Title: Signal recognition particle 19 kDa protein (SRP19) in Homo sapiens (entries 1 to 210 of 632)

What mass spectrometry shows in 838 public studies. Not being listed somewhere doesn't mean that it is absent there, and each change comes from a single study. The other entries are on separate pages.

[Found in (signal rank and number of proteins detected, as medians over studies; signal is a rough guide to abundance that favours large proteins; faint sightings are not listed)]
- PANC-1 and stellate cell co-culture — rank 490 of 2200 (1 study)
- Flp-In T-REx 293 cells — rank 980 of 8300 (1 study)
- H441 cells — rank 1000 of 7700 (2 studies, 940 to 1100)
- CHME3 cells — rank 710 of 3800 (1 study)
- double-positive cells — rank 910 of 5800 (1 study)
- neurons — rank 970 of 5800 (1 study)
- aortic endothelial cells — rank 1200 of 8600 (1 study)
- OPM-2 cells — rank 1200 of 8100 (1 study)
- lung endothelial cells — rank 1300 of 8500 (1 study)
- NBL-S cells — rank 860 of 3900 (1 study)
- brain endothelial cells — rank 1300 of 8500 (1 study)
- kidney endothelial cells — rank 1400 of 8500 (1 study)
- A549 cells (Homo sapiens with Severe acute respiratory syndrome coronavirus 2) — rank 1000 of 4500 (3 studies, 970 to 1600)
- LP-1 cells — rank 1400 of 8100 (1 study)
- hCMEC/D3 cells — rank 1200 of 5500 (2 studies, 700 to 1600)
- IMR-90 cells — rank 1400 of 7500 (1 study)
- cardiac endothelial cells — rank 1500 of 8400 (1 study)
- NLF cells — rank 960 of 3600 (1 study)
- blood outgrowth endothelial cells — rank 1500 of 8300 (1 study)
- RC-K8 cells — rank 1400 of 7800 (1 study)
- neural stem cells — rank 1500 of 8400 (2 studies, 1300 to 1700)
- NCI-H929 cells — rank 1500 of 8500 (1 study)
- HPAC cells — rank 1300 of 6100 (1 study)
- liver endothelial cells — rank 1500 of 8400 (1 study)
- MD55A3 cells — rank 1500 of 7700 (1 study)
- VL-17A cells — rank 1300 of 6100 (1 study)
- EGI-1 cells — rank 1300 of 5800 (1 study)
- CD8+ T cells — rank 920 of 2900 (1 study)
- KM12 cells — rank 1300 of 5500 (2 studies, 850 to 1700)
- iPSC-derived dopaminergic neurons — rank 1600 of 8800 (1 study)
- umbilical vein endothelial cells — rank 1300 of 5400 (3 studies, 1100 to 3200)
- NCI-H660 cells — rank 1800 of 9500 (1 study)
- leukemic stem/progenitor cells — rank 1700 of 7800 (1 study)
- endothelial colony forming cells — rank 1700 of 8300 (1 study)
- iPSC-derived endothelial cells — rank 1600 of 6700 (1 study)
- luminal progenitor cells — rank 1500 of 5800 (1 study)
- Panc 10.05 cells — rank 1400 of 5500 (1 study)
- PSN1 cells — rank 1900 of 8900 (1 study)
- lymphoma cell lines — rank 1900 of 9100 (1 study)
- neural progenitor cells — rank 1700 of 7300 (3 studies, 1300 to 3300)
- HFFF-TERT fibroblasts (Homo sapiens with human cytomegalovirus) — rank 1500 of 5800 (1 study)
- glioblastoma cells — rank 1700 of 7200 (3 studies, 1600 to 2700)
- NCI-H292 cells — rank 1500 of 6000 (1 study)
- trophectoderm-like cells — rank 1900 of 8600 (1 study)
- SK-N-BE(2) cells — rank 1700 of 6600 (2 studies, 420 to 2900)
- HGEK-16 gingival keratinocytes (Homo sapiens with Aggregatibacter actinomycetemcomitans) — rank 1200 of 3300 (1 study)
- RPMI-8226 cells — rank 1700 of 6200 (2 studies, 1300 to 2000)
- CD34+ hematopoietic stem/progenitor cells — rank 1800 of 7000 (1 study)
- mesenchymal stem cells — rank 1500 of 4800 (4 studies, 1100 to 1900)
- prostate tumor xenograft — rank 830 of 1500 (1 study)
- H1299 cells — rank 1600 of 5900 (2 studies, 1100 to 2200)
- OCI-AML3 cells — rank 1400 of 4300 (3 studies, 1300 to 3700)
- 1321N1 cells — rank 2200 of 11000 (1 study)
- OVCAR-8 cells — rank 1700 of 6300 (2 studies, 1600 to 1800)
- mobilized peripheral blood CD34+ cells — rank 2000 of 8300 (1 study)
- diffuse intrinsic pontine glioma cells — rank 1300 of 3300 (1 study)
- MCF7-TR cells — rank 1200 of 3100 (1 study)
- induced pluripotent stem cells — rank 1900 of 7300 (11 studies, middle half 1400 to 2600)
- SK-N-BE(2)-C cells — rank 1500 of 4700 (1 study)
- KM12L4a cells — rank 1700 of 5600 (1 study)
- fibroblasts (Homo sapiens with human cytomegalovirus) — rank 1800 of 6600 (1 study)
- HMEC-1 cells — rank 1300 of 3300 (1 study)
- HK-2 cells — rank 1600 of 4600 (2 studies, 870 to 2200)
- glioma stem cells — rank 1900 of 7000 (3 studies, 1300 to 3400)
- AsPC-1 cells — rank 1700 of 5300 (2 studies, 1300 to 2100)
- BLM cells — rank 2000 of 7700 (1 study)
- bone marrow plasma cells — rank 1600 of 4900 (2 studies, 1000 to 2200)
- iPSC-derived midbrain progenitor cells — rank 1900 of 6700 (1 study)
- SK-MEL-147 cells — rank 2100 of 8000 (1 study)
- KMS-34 cells — rank 1600 of 4700 (1 study)
- A375R cells — rank 1800 of 5600 (1 study)
- HGEK-16 gingival keratinocytes (Homo sapiens with Aggregatibacter aphrophilus) — rank 1400 of 3300 (1 study)
- exocrine pancreas — rank 1800 of 5800 (2 studies, 1200 to 2500)
- blastocyst — rank 1800 of 5800 (1 study)
- A431 cells — rank 2100 of 7900 (3 studies, 1300 to 3000)
- low-grade serous ovarian carcinoma cell lines — rank 1800 of 5500 (1 study)
- A431/CCKBR cells — rank 1400 of 3500 (1 study)
- SW1990 cells — rank 2000 of 7000 (1 study)
- coronary artery endothelial cells — rank 1700 of 4800 (2 studies)
- HaCaT cells (Homo sapiens with Human alphaherpesvirus 1) — rank 1900 of 5800 (1 study)
- THP-1 macrophages — rank 1800 of 5200 (8 studies, middle half 1700 to 2400)
- HGEK-16 gingival keratinocytes (Homo sapiens with Aggregatibacter aphrophilus with Aggregatibacter actinomycetemcomitans) — rank 1400 of 3300 (1 study)
- NIH:OVCAR-3 cells — rank 1800 of 4900 (1 study)
- dermal fibroblasts — rank 1900 of 5800 (7 studies, 1400 to 3400)
- HGEK-16 gingival keratinocytes — rank 1400 of 3100 (1 study)
- tumor interstitial fluid — rank 1200 of 2200 (1 study)
- H460 cells — rank 1800 of 4800 (2 studies, 1500 to 2000)
- jejunal enterocytes — rank 2000 of 6200 (1 study)
- lung microvascular endothelial cells — rank 1700 of 4600 (1 study)
- H9 embryonic stem cells — rank 1700 of 4600 (1 study)
- Huh1 cells — rank 2000 of 5900 (2 studies, 1700 to 2200)
- B-ALL cells — rank 1100 of 1800 (1 study)
- HFFF-TERT fibroblasts — rank 2100 of 6900 (2 studies, 1500 to 2800)
- DAOY cells — rank 2000 of 5900 (2 studies, 1900 to 2100)
- H226 cells — rank 1500 of 3100 (1 study)
- pluripotent stem cells — rank 2000 of 5600 (1 study)
- PC-3 cells — rank 2200 of 7200 (6 studies, 1300 to 2900)
- HMC3 cells — rank 2300 of 8100 (2 studies, 1500 to 3200)
- QBI-293 cells — rank 2200 of 7000 (1 study)
- Huh7 xenograft tumor (Homo sapiens with Mus musculus) — rank 1700 of 4400 (1 study)
- HT-1080 cells — rank 1900 of 5000 (5 studies, 870 to 3900)
- ChiPS4 cells — rank 1600 of 3900 (1 study)
- OVSAHO cells — rank 1900 of 5000 (1 study)
- HUVEC — rank 2100 of 6500 (5 studies, 1400 to 3400)
- Jurkat cells — rank 2100 of 6300 (16 studies, middle half 1600 to 2700)
- BE(2)-C cells — rank 2000 of 5400 (2 studies, 1600 to 2300)
- BeWo b30 cells — rank 1700 of 4000 (1 study)
- JJN-3 cells — rank 2400 of 8400 (1 study)
- cholangiocytes — rank 2300 of 7500 (1 study)
- liver sinusoidal endothelial cells — rank 2200 of 6800 (1 study)
- H4 neuroglioma cells — rank 1600 of 3500 (1 study)
- T cells — rank 1700 of 4200 (6 studies, 880 to 3400)
- HFFF-TERT fibroblasts (Homo sapiens with Vaccinia virus) — rank 2200 of 6900 (2 studies, 1600 to 2900)
- pancreatic stellate cells — rank 1400 of 2600 (2 studies, 380 to 2400)
- HepG2 cells — rank 2100 of 6200 (19 studies, middle half 1700 to 2700)
- HEK293A cells — rank 1800 of 4400 (1 study)
- epithelial cells — rank 1500 of 2900 (1 study)
- MRC-5 cells — rank 1900 of 4700 (2 studies, 1200 to 2600)
- colon cancer cells — rank 2100 of 6100 (1 study)
- HMy2.C1R cells — rank 2400 of 7700 (1 study)
- bone marrow mesenchymal stem cells — rank 1500 of 2900 (2 studies, 330 to 2600)
- OVCAR-3 cells — rank 2600 of 8700 (2 studies, 2000 to 3100)
- myotubes — rank 1900 of 4800 (1 study)
- SW480 cells — rank 2400 of 7400 (6 studies, 1900 to 5600)
- telencephalic organoids — rank 2100 of 5900 (1 study)
- imBMEP-A cells — rank 1600 of 3500 (1 study)
- SaOS-2 cells — rank 2300 of 7000 (1 study)
- U1 cells (Homo sapiens with Human immunodeficiency virus 1) — rank 2200 of 6400 (1 study)
- skin organoid epidermis — rank 2400 of 7100 (1 study)
- LNCaP cells — rank 2200 of 6300 (5 studies, 1600 to 3500)
- cultured cancer cells — rank 2600 of 8300 (1 study)
- SK-OV-3 cells — rank 1900 of 4400 (4 studies, 390 to 2500)
- pancreatic cancer cell lines — rank 1700 of 3500 (1 study)
- iPSC-derived neurons — rank 2400 of 6900 (5 studies, 2000 to 3300)
- NCI-H1975 cells — rank 2500 of 7900 (1 study)
- induced hepatocytes — rank 2200 of 5900 (1 study)
- iPSC-derived astrocytes — rank 2400 of 6900 (2 studies, 2000 to 2700)
- SW620 cells — rank 2400 of 6800 (3 studies, 1700 to 2400)
- T-REx-293 cells — rank 2400 of 7100 (2 studies, 1200 to 3600)
- OMM2.5 cells — rank 1700 of 3400 (1 study)
- iPSC-derived cardiomyocytes — rank 2300 of 6500 (3 studies, 2300 to 2700)
- JSQ-3 cells — rank 1600 of 3300 (1 study)
- 143B cells — rank 2000 of 4500 (1 study)
- microglia — rank 2500 of 7200 (1 study)
- CD4+CCR6+ T cells — rank 2100 of 5000 (1 study)
- triple-negative breast cancer cells — rank 1400 of 2300 (1 study)
- HEK293T cells — rank 2200 of 5600 (34 studies, middle half 1500 to 2500)
- ES-2 cells — rank 2000 of 4800 (1 study)
- LM3 cells — rank 2100 of 5300 (1 study)
- LNCaP-abl cells — rank 1300 of 1900 (1 study)
- pancreatic cancer cells — rank 2500 of 7000 (2 studies, 2400 to 2500)
- choroid plexus organoids — rank 2300 of 6300 (1 study)
- hematopoietic stem cells — rank 1700 of 3500 (1 study)
- SW480 and SW620 cells — rank 1800 of 3700 (1 study)
- LS174T cells — rank 2300 of 6000 (1 study)
- THP-1 macrophages (Homo sapiens with Vaccinia virus) — rank 2500 of 7200 (1 study)
- HEK293 cells — rank 2400 of 6400 (41 studies, middle half 1800 to 3200)
- CaOV3 cells — rank 2100 of 5000 (1 study)
- NCI-H2030 cells — rank 2200 of 5600 (2 studies, 1700 to 2700)
- glioblastoma primary cells — rank 1700 of 3200 (1 study)
- patient-derived glioblastoma cells — rank 1900 of 4100 (1 study)
- HaCaT cells — rank 2500 of 7100 (4 studies, 1900 to 3500)
- MCF-7 cells — rank 2300 of 5900 (21 studies, middle half 1500 to 2800)
- iPSC-derived cardiomyocyte differentiation culture — rank 2000 of 4400 (1 study)
- cardiac fibroblasts — rank 1900 of 3900 (1 study)
- LUHMES cells — rank 2000 of 4700 (2 studies, 2000 to 2100)
- DLD-1 cells — rank 2200 of 5600 (6 studies, 1700 to 4100)
- RPE1 cells — rank 1800 of 3800 (4 studies, 1800 to 2100)
- OCI-AML2 cells — rank 2200 of 5200 (2 studies, 1000 to 3300)
- KM12C cells — rank 2500 of 6800 (1 study)
- cerebral organoids — rank 2400 of 6500 (6 studies, 2100 to 2800)
- HFF-1 cells — rank 2400 of 6500 (2 studies, 2200 to 2600)
- hTERT-BJ-5ta fibroblasts — rank 1400 of 2300 (1 study)
- skin-derived mast cells — rank 1900 of 4100 (1 study)
- skin fibroblasts — rank 2200 of 5100 (4 studies, 1600 to 2500)
- oral squamous cell carcinoma — rank 2000 of 4600 (1 study)
- Panc-1 cells — rank 2400 of 6200 (6 studies, 440 to 3500)
- RD cells (Homo sapiens with Enterovirus A71) — rank 1600 of 2600 (1 study)
- SH-SY5Y cells — rank 2600 of 7300 (12 studies, middle half 2000 to 3300)
- OCI cells — rank 1600 of 2900 (1 study)
- Patu-T cells — rank 1600 of 2800 (1 study)
- stratum corneum — rank 1800 of 3500 (1 study)
- differentiated neural progenitor cells — rank 2400 of 5900 (1 study)
- Ewing sarcoma xenograft tumors (Homo sapiens with Mus musculus) — rank 2300 of 5600 (1 study)
- BEAS-2B cells — rank 1500 of 2500 (1 study)
- BT-474 cells — rank 2300 of 5800 (4 studies, 2000 to 4100)
- U-87 MG cells — rank 2700 of 7900 (2 studies, 2200 to 3200)
- RKO cells — rank 2400 of 5900 (7 studies, 1700 to 3400)
- JHOC-5 cells — rank 2600 of 6900 (2 studies, 1900 to 3200)
- T47D cells — rank 2300 of 5600 (3 studies, 1900 to 2600)
- 2-cell embryo — rank 2400 of 6100 (1 study)
- T-ALL cells — rank 2100 of 4800 (2 studies, 1400 to 2900)
- U2OS cells — rank 2500 of 6400 (13 studies, middle half 1500 to 2900)
- BJ-5ta cells — rank 2500 of 6400 (1 study)
- MOLT-4 cells — rank 2300 of 5600 (2 studies, 2100 to 2600)
- A549-ACE2 cells — rank 2400 of 5700 (3 studies, 2200 to 4400)
- SCC61 cells — rank 1800 of 3300 (1 study)
- QH cells — rank 1900 of 3500 (1 study)
- hepatic stellate cells — rank 2500 of 6400 (1 study)
- urothelial cells (Homo sapiens with BK polyomavirus) — rank 2700 of 7500 (1 study)
- THP-1 cells (Homo sapiens with Semliki Forest virus) — rank 2200 of 4900 (1 study)
- MIA PaCa-2 cells — rank 2500 of 6100 (9 studies, middle half 1900 to 2900)
- urothelial cells — rank 2700 of 7500 (1 study)
- HLE-B3 cells — rank 2200 of 4600 (1 study)
- MO3.13 cells — rank 1800 of 3100 (1 study)
- mitral valve — rank 1700 of 3000 (1 study)
- LNCaP AI cells — rank 2600 of 6700 (1 study)
- DU145 cells — rank 2500 of 6200 (2 studies, 2200 to 2800)
- monocyte-derived macrophages — rank 2400 of 5700 (6 studies, 1700 to 4500)
- brain microvascular endothelial cells — rank 2600 of 6500 (2 studies, 1700 to 3500)